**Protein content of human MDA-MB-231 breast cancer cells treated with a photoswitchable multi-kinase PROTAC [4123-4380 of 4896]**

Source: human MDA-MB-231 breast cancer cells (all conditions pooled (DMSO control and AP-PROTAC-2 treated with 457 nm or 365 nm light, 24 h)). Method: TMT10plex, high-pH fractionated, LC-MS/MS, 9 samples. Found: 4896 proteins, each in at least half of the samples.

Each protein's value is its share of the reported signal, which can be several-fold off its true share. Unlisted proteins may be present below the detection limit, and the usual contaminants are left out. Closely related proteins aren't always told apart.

Rank	Gene	Description	Share (ppm)
4123	PIGS	GPI-anchor transamidase component PIGS	18
4124	NAT1	Arylamine N-acetyltransferase 1	18
4125	OSBPL11	Oxysterol-binding protein-related protein 11	18
4126	CRIP2	Cysteine-rich protein 2	18
4127	NOL9	Polynucleotide 5'-hydroxyl-kinase NOL9	18
4128	POLR3F	DNA-directed RNA polymerase III subunit RPC6	18
4129	MTRR	Methionine synthase reductase	18
4130	AGPAT3	1-acyl-sn-glycerol-3-phosphate acyltransferase gamma	18
4131	BCL9L	B-cell CLL/lymphoma 9-like protein	18
4132	DAP	Death-associated protein 1	18
4133	LIN9	Protein lin-9 homolog	18
4134	POLE	DNA polymerase epsilon catalytic subunit A	18
4135	UBR1	E3 ubiquitin-protein ligase UBR1	18
4136	TGFB2	Transforming growth factor beta-2 proprotein	18
4137	PHF23	PHD finger protein 23	18
4138	CDC16	Cell division cycle protein 16 homolog	18
4139	PAG1	Phosphoprotein associated with glycosphingolipid-enriched microdomains 1	18
4140	CSPG4	Chondroitin sulfate proteoglycan 4	18
4141	PSMG4	Proteasome assembly chaperone 4	18
4142	DPH1	2-(3-amino-3-carboxypropyl)histidine synthase subunit 1	18
4143	OTOF	Otoferlin	17
4144	SPG21	Maspardin	17
4145	CKAP2	Cytoskeleton-associated protein 2	17
4146	DNAL1	Dynein axonemal light chain 1	17
4147	MTMR12	Myotubularin-related protein 12	17
4148	MYCBP	c-Myc-binding protein	17
4149	SMYD5	Protein-lysine N-trimethyltransferase SMYD5	17
4150	ZNF830	Zinc finger protein 830	17
4151	GTPBP6	Putative GTP-binding protein 6	17
4152	ARL8A	ADP-ribosylation factor-like protein 8A	17
4153	BCR	Breakpoint cluster region protein	17
4154	CEP250	Centrosome-associated protein CEP250	17
4155	MED18	Mediator of RNA polymerase II transcription subunit 18	17
4156	YJU2	Splicing factor YJU2	17
4157	ELF1	ETS-related transcription factor Elf-1	17
4158	SKA3	Spindle and kinetochore-associated protein 3	17
4159	TAB1	TGF-beta-activated kinase 1 and MAP3K7-binding protein 1	17
4160	CCDC85C	Coiled-coil domain-containing protein 85C	17
4161	VAV2	Guanine nucleotide exchange factor VAV2	17
4162	ABRAXAS2	BRISC complex subunit Abraxas 2	17
4163	OSBPL2	Oxysterol-binding protein-related protein 2	17
4164	SOWAHC	Ankyrin repeat domain-containing protein SOWAHC	17
4165	UBL7	Ubiquitin-like protein 7	17
4166	TSPYL1	Testis-specific Y-encoded-like protein 1	17
4167	INTS13	Integrator complex subunit 13	17
4168	SLAMF7	SLAM family member 7	17
4169	PSEN1	Presenilin-1	17
4170	FZD2	Frizzled-2	17
4171	ALDH1A3	Retinaldehyde dehydrogenase 3	17
4172	FARS2	Phenylalanine--tRNA ligase, mitochondrial	17
4173	OTUD4	OTU domain-containing protein 4	17
4174	MTERF3	Transcription termination factor 3, mitochondrial	17
4175	C8orf82	UPF0598 protein C8orf82	17
4176	H3-3A	Histone H3.3	17
4177	GALNT1	Polypeptide N-acetylgalactosaminyltransferase 1	17
4178	NDUFA11	NADH dehydrogenase [ubiquinone] 1 alpha subcomplex subunit 11	17
4179	CMC1	COX assembly mitochondrial protein homolog	17
4180	NUDT16L1	Tudor-interacting repair regulator protein	17
4181	BLTP3A	Bridge-like lipid transfer protein family member 3A	17
4182	RCC1L	RCC1-like G exchanging factor-like protein	17
4183	AMOTL2	Angiomotin-like protein 2	17
4184	THOC7	THO complex subunit 7	17
4185	CCDC97	Coiled-coil domain-containing protein 97	17
4186	MRPL54	Large ribosomal subunit protein mL54	17
4187	ANKRD13A	Ankyrin repeat domain-containing protein 13A	17
4188	TMEM126A	Transmembrane protein 126A	17
4189	NDE1	Nuclear distribution protein nudE homolog 1	17
4190	MALT1	Mucosa-associated lymphoid tissue lymphoma translocation protein 1	17
4191	MINPP1	Multiple inositol polyphosphate phosphatase 1	17
4192	IGFBP4	Insulin-like growth factor-binding protein 4	17
4193	PALM	Paralemmin-1	17
4194	ATP6AP2	Renin receptor	17
4195	ARFRP1	ADP-ribosylation factor-related protein 1	17
4196	TAF5	Transcription initiation factor TFIID subunit 5	17
4197	NFXL1	NF-X1-type zinc finger protein NFXL1	17
4198	PMF1	Polyamine-modulated factor 1	16
4199	TRUB1	Pseudouridylate synthase TRUB1	16
4200	COG5	Conserved oligomeric Golgi complex subunit 5	16
4201	WDR47	WD repeat-containing protein 47	16
4202	PPP2R3A	Serine/threonine-protein phosphatase 2A regulatory subunit B'' subunit alpha	16
4203	FAM111A	Serine protease FAM111A	16
4204	DPP8	Dipeptidyl peptidase 8	16
4205	KDSR	3-ketodihydrosphingosine reductase	16
4206	GNPDA2	Glucosamine-6-phosphate deaminase 2	16
4207	PRKAR2B	cAMP-dependent protein kinase type II-beta regulatory subunit	16
4208	HELZ	Probable helicase with zinc finger domain	16
4209	GPN3	GPN-loop GTPase 3	16
4210	EIF4ENIF1	Eukaryotic translation initiation factor 4E transporter	16
4211	HEATR5B	HEAT repeat-containing protein 5B	16
4212	DDX10	Probable ATP-dependent RNA helicase DDX10	16
4213	MRPL42	Large ribosomal subunit protein mL42	16
4214	CAMSAP1	Calmodulin-regulated spectrin-associated protein 1	16
4215	PWP1	Periodic tryptophan protein 1 homolog	16
4216	DNAJC21	DnaJ homolog subfamily C member 21	16
4217	INTS6	Integrator complex subunit 6	16
4218	FZD8	Frizzled-8	16
4219	LYRM4	LYR motif-containing protein 4	16
4220	BRF1	Transcription factor IIIB 90 kDa subunit	16
4221	STAT2	Signal transducer and activator of transcription 2	16
4222	TSSC4	U5 small nuclear ribonucleoprotein TSSC4	16
4223	HTRA2	Serine protease HTRA2, mitochondrial	16
4224	PCDHA3	Protocadherin alpha-3	16
4225	CST3	Cystatin-C	16
4226	SMG6	Telomerase-binding protein EST1A	16
4227	CNOT7	CCR4-NOT transcription complex subunit 7	16
4228	JMJD6	Bifunctional arginine demethylase and lysyl-hydroxylase JMJD6	16
4229	TDRD7	Tudor domain-containing protein 7	16
4230	EPB41L1	Band 4.1-like protein 1	16
4231	MMAB	Corrinoid adenosyltransferase MMAB	16
4232	RBM12B	RNA-binding protein 12B	16
4233	SMAP2	Stromal membrane-associated protein 2	16
4234	PYCARD	Apoptosis-associated speck-like protein containing a CARD	16
4235	TMEM192	Transmembrane protein 192	16
4236	PFKFB4/PFKFB1	6-phosphofructo-2-kinase/fructose-2,6-bisphosphatase 4	16
4237	METTL14	N(6)-adenosine-methyltransferase non-catalytic subunit METTL14	16
4238	EIF4E2	Eukaryotic translation initiation factor 4E type 2	16
4239	MFAP1	Microfibrillar-associated protein 1	16
4240	TMUB2	Transmembrane and ubiquitin-like domain-containing protein 2	16
4241	TAF7	Transcription initiation factor TFIID subunit 7	16
4242	PARS2	Probable proline--tRNA ligase, mitochondrial	15
4243	SMARCA1	SWI/SNF-related matrix-associated actin-dependent regulator of chromatin subfamily A member 1	15
4244	PROSER2	Proline and serine-rich protein 2	15
4245	PLCD1	1-phosphatidylinositol 4,5-bisphosphate phosphodiesterase delta-1	15
4246	STIM2	Stromal interaction molecule 2	15
4247	ARAP3	Arf-GAP with Rho-GAP domain, ANK repeat and PH domain-containing protein 3	15
4248	ZCCHC4	rRNA N(6)-adenosine-methyltransferase ZCCHC4	15
4249	ATP2B4	Plasma membrane calcium-transporting ATPase 4	15
4250	CRIM1	Cysteine-rich motor neuron 1 protein	15
4251	SLFN5/SLFN11	Schlafen family member 5	15
4252	MEF2D	Myocyte-specific enhancer factor 2D	15
4253	FOXJ3/FOXJ2/FOXN3/…	Forkhead box protein J3	15
4254	CMTM7	CKLF-like MARVEL transmembrane domain-containing protein 7	15
4255	CHRAC1	Chromatin accessibility complex protein 1	15
4256	TRAF6	TNF receptor-associated factor 6	15
4257	MELK	Maternal embryonic leucine zipper kinase	15
4258	ADPGK	ADP-dependent glucokinase	15
4259	PKMYT1	Membrane-associated tyrosine- and threonine-specific cdc2-inhibitory kinase	15
4260	TMEM63A	Mechanosensitive cation channel TMEM63A	15
4261	ANKMY2	Ankyrin repeat and MYND domain-containing protein 2	15
4262	RDH13	Retinol dehydrogenase 13	15
4263	EP300	Histone acetyltransferase p300	15
4264	TUT7	Terminal uridylyltransferase 7	15
4265	ZNFX1	NFX1-type zinc finger-containing protein 1	15
4266	FXN	Frataxin, mitochondrial	15
4267	SLC35F2	Solute carrier family 35 member F2	15
4268	FBXW11	F-box/WD repeat-containing protein 11	15
4269	MORC3	MORC family CW-type zinc finger protein 3	15
4270	EXT1	Exostosin-1	15
4271	TIMM23	Mitochondrial import inner membrane translocase subunit Tim23	15
4272	ELMOD2	ELMO domain-containing protein 2	15
4273	MED12	Mediator of RNA polymerase II transcription subunit 12	15
4274	UBQLN4	Ubiquilin-4	15
4275	DDX31	ATP-dependent DNA helicase DDX31	15
4276	CELF2	CUGBP Elav-like family member 2	15
4277	FHIT	Bis(5'-adenosyl)-triphosphatase	15
4278	DDI2	Protein DDI1 homolog 2	15
4279	HEG1	Protein HEG homolog 1	15
4280	RABIF	Guanine nucleotide exchange factor MSS4	15
4281	MTMR6	Phosphatidylinositol-3,5-bisphosphate 3-phosphatase MTMR6	15
4282	MICALL1	MICAL-like protein 1	15
4283	LENG8	Leukocyte receptor cluster member 8	15
4284	NUDT14	Uridine diphosphate glucose pyrophosphatase NUDT14	15
4285	PHKB	Phosphorylase b kinase regulatory subunit beta	15
4286	UBTD1/UBTD2	Ubiquitin domain-containing protein 1	15
4287	POLE4	DNA polymerase epsilon subunit 4	15
4288	SLC25A20	Mitochondrial carnitine/acylcarnitine carrier protein	15
4289	SRXN1	Sulfiredoxin-1	15
4290	PIK3R2	Phosphatidylinositol 3-kinase regulatory subunit beta	15
4291	EIF1	Eukaryotic translation initiation factor 1	15
4292	AGFG2	Arf-GAP domain and FG repeat-containing protein 2	15
4293	GPRIN3	G protein-regulated inducer of neurite outgrowth 3	15
4294	REEP4	Receptor expression-enhancing protein 4	15
4295	MRPL55	Large ribosomal subunit protein mL55	15
4296	CDC40	Pre-mRNA-processing factor 17	15
4297	MGME1	Mitochondrial genome maintenance exonuclease 1	15
4298	WIPI2	WD repeat domain phosphoinositide-interacting protein 2	15
4299	FOXRED1	FAD-dependent oxidoreductase domain-containing protein 1	15
4300	CIAO1	Probable cytosolic iron-sulfur protein assembly protein CIAO1	15
4301	PLPP2	Phospholipid phosphatase 2	15
4302	RINT1	RAD50-interacting protein 1	15
4303	KTI12	Protein KTI12 homolog	15
4304	FBXO22	F-box only protein 22	15
4305	VPS51	Vacuolar protein sorting-associated protein 51 homolog	14
4306	DMAP1	DNA methyltransferase 1-associated protein 1	14
4307	SHTN1	Shootin-1	14
4308	CDKN3	Cyclin-dependent kinase inhibitor 3	14
4309	CCNH	Cyclin-H	14
4310	MBP	Myelin basic protein	14
4311	RPP25	Ribonuclease P protein subunit p25	14
4312	BACE2	Beta-secretase 2	14
4313	TBC1D2	TBC1 domain family member 2A	14
4314	RABEPK	Rab9 effector protein with kelch motifs	14
4315	RNF34	E3 ubiquitin-protein ligase RNF34	14
4316	TMEM179B	Transmembrane protein 179B	14
4317	PLPP3	Phospholipid phosphatase 3	14
4318	GCC1	GRIP and coiled-coil domain-containing protein 1	14
4319	GGH	Gamma-glutamyl hydrolase	14
4320	ANAPC5	Anaphase-promoting complex subunit 5	14
4321	MND1	Meiotic nuclear division protein 1 homolog	14
4322	TOMM6	Mitochondrial import receptor subunit TOM6 homolog	14
4323	ATF6	Cyclic AMP-dependent transcription factor ATF-6 alpha	14
4324	STARD7	StAR-related lipid transfer protein 7, mitochondrial	14
4325	SMARCAL1	SWI/SNF-related matrix-associated actin-dependent regulator of chromatin subfamily A-like protein 1	14
4326	MTFP1	Mitochondrial fission process protein 1	14
4327	CLDN4	Claudin-4	14
4328	NFYC	Nuclear transcription factor Y subunit gamma	14
4329	CASP4	Caspase-4	14
4330	AMFR	E3 ubiquitin-protein ligase AMFR	14
4331	ASRGL1	Isoaspartyl peptidase/L-asparaginase	14
4332	GLCE	D-glucuronyl C5-epimerase	14
4333	POM121C/POM121/POMZP3/…	Nuclear envelope pore membrane protein POM 121C	14
4334	RSBN1	Lysine-specific demethylase 9	14
4335	HDHD2	Haloacid dehalogenase-like hydrolase domain-containing protein 2	14
4336	DIS3L	DIS3-like exonuclease 1	14
4337	PMM1	Phosphomannomutase 1	14
4338	MINK1	Misshapen-like kinase 1	14
4339	NDUFB4	NADH dehydrogenase [ubiquinone] 1 beta subcomplex subunit 4	14
4340	MLF2	Myeloid leukemia factor 2	14
4341	NR2C2AP	Nuclear receptor 2C2-associated protein	14
4342	FAM32A	Protein FAM32A	14
4343	TTI2	TELO2-interacting protein 2	14
4344	CYTH2/CYTH3	Cytohesin-2	14
4345	TTC27	Tetratricopeptide repeat protein 27	14
4346	CGAS	Cyclic GMP-AMP synthase	14
4347	SSNA1	Microtubule nucleation factor SSNA1	14
4348	CYP1B1	Cytochrome P450 1B1	14
4349	COG8	Conserved oligomeric Golgi complex subunit 8	14
4350	PTPRA/PTPRE	Receptor-type tyrosine-protein phosphatase alpha	14
4351	MAU2	MAU2 chromatid cohesion factor homolog	14
4352	TMPPE	Transmembrane protein with metallophosphoesterase domain	14
4353	B4GALT1	Beta-1,4-galactosyltransferase 1	14
4354	COMMD1	COMM domain-containing protein 1	14
4355	ATG7	Ubiquitin-like modifier-activating enzyme ATG7	14
4356	BPTF	Nucleosome-remodeling factor subunit BPTF	14
4357	SCAF8	SR-related and CTD-associated factor 8	14
4358	THNSL1	Threonine synthase-like 1	14
4359	NCAPH2	Condensin-2 complex subunit H2	14
4360	SEC11A	Signal peptidase complex catalytic subunit SEC11A	14
4361	RTN4IP1	NAD(P)H oxidoreductase RTN4IP1, mitochondrial	14
4362	NUMBL	Numb-like protein	13
4363	RPAP2	Putative RNA polymerase II subunit B1 CTD phosphatase RPAP2	13
4364	TDRKH	Tudor and KH domain-containing protein	13
4365	MPDU1	Mannose-P-dolichol utilization defect 1 protein	13
4366	RSRC1	Serine/Arginine-related protein 53	13
4367	STK38L	Serine/threonine-protein kinase 38-like	13
4368	CIAO2A	Cytosolic iron-sulfur assembly component 2A	13
4369	COPRS	Coordinator of PRMT5 and differentiation stimulator	13
4370	MRPL27	Large ribosomal subunit protein bL27m	13
4371	CCNDBP1	Cyclin-D1-binding protein 1	13
4372	ASL	Argininosuccinate lyase	13
4373	DNM1	Dynamin-1	13
4374	DHX8	ATP-dependent RNA helicase DHX8	13
4375	KNL1	Outer kinetochore KNL1 complex subunit KNL1	13
4376	FBXO7	F-box only protein 7	13
4377	ATG2B	Autophagy-related protein 2 homolog B	13
4378	PGM5	Phosphoglucomutase-like protein 5	13
4379	HEATR6	HEAT repeat-containing protein 6	13
4380	ZDHHC20	Palmitoyltransferase ZDHHC20	13